**PHOSPHO1 Phosphoethanolamine/phosphocholine phosphatase, Homo sapiens [Q8TCT1]**

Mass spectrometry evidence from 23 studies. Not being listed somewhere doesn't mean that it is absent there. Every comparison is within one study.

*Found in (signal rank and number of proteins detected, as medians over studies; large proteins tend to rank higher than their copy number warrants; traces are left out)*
intervertebral disc  #640 of 1400 (1 study)
SEM cells  #1700 of 8100 (1 study)
blood  #1200 of 3400 (1 study)
articular chondrocytes  #1800 of 7200 (1 study)
skull bone marrow  #1700 of 4300 (1 study)
Ewing sarcoma xenograft tumors (Homo sapiens with Mus musculus)  #2000 of 5600 (1 study)
neutrophils  #2100 of 5000 (1 study)
sperm  #2300 of 5000 (3 studies, 1700 to 2700)
pelvis bone marrow  #2400 of 5500 (1 study)
Ewing sarcoma cells  #2900 of 7300 (1 study)
A673 cells  #2700 of 6300 (1 study)
vertebra bone marrow  #2800 of 5400 (1 study)
blood neutrophils  #2800 of 4300 (3 studies, 2300 to 3000)
skull  #3300 of 5100 (1 study)
substantia nigra  #3700 of 5200 (1 study)

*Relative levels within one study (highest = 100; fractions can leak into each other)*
bone cancer cell lines 100, pleura cancer cell lines 3, thyroid cancer cells 1

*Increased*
20 µM E2 vs untreated — human BT474 breast cancer cells — 6.4x (n=4)
5 µM FRB44 vs untreated — patient-derived GNS166 glioma stem cells cultured as adherent neural stem cell cultures — quantified only in FRB44 (n=4)
5 µM FRB56 vs untreated — patient-derived GNS166 glioma stem cells cultured as adherent neural stem cell cultures — quantified only in FRB56 (n=4)
day 11 vs day 7 of culture — human hematopoietic stem cells cultured ex vivo — quantified only in Day 11 (n=4)

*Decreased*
3D culture vs 2D adherent culture, control shGFP cells — human A673 Ewing sarcoma cells — 1.3x (n=3)
doxycycline-induced EWSR1-FLI1 knockdown vs untreated — human A673 Ewing sarcoma cells with doxycycline-inducible EWSR1-FLI1 shRNA — 2x (n=3)
term vs second trimester gestation — extracellular vesicles isolated from human amniotic fluid — quantified only in Second trimester (n=6)
chronic granulomatous disease vs healthy — purified blood neutrophil granulocytes from humans — 6.5x (n=5)
leukocyte adhesion deficiency vs healthy — purified blood neutrophil granulocytes from humans — 160x (n=3)
doxycycline-induced EWSR1-FLI1 knockdown vs untreated — human CHLA-10 Ewing sarcoma cells with doxycycline-inducible EWSR1-FLI1 shRNA — 2.7x (n=3)
doxycycline-induced EWSR1-FLI1 knockdown vs untreated — human EW-1 Ewing sarcoma cells with doxycycline-inducible EWSR1-FLI1 shRNA — 1.8x (n=3)
doxycycline-induced EWSR1-FLI1 knockdown vs untreated — human POE Ewing sarcoma cells with doxycycline-inducible EWSR1-FLI1 shRNA — 2.3x (n=3)
doxycycline-induced EWSR1-FLI1 knockdown vs untreated — human RH-1 Ewing sarcoma cells with doxycycline-inducible EWSR1-FLI1 shRNA — 1.7x (n=3)
doxycycline-induced EWSR1-FLI1 knockdown vs untreated — human SK-ES-1 Ewing sarcoma cells with doxycycline-inducible EWSR1-FLI1 shRNA — 3x (n=3)
BAP1 overexpression vs control, after syncytiotrophoblast differentiation — syncytiotrophoblasts differentiated in culture from human trophoblast stem cells — 2.2x (n=3)

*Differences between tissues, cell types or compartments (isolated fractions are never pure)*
skull vs pelvis — Homo sapiens — 1.6x higher (n=15)
skull vs vertebra — Homo sapiens — 2.1x higher (n=15)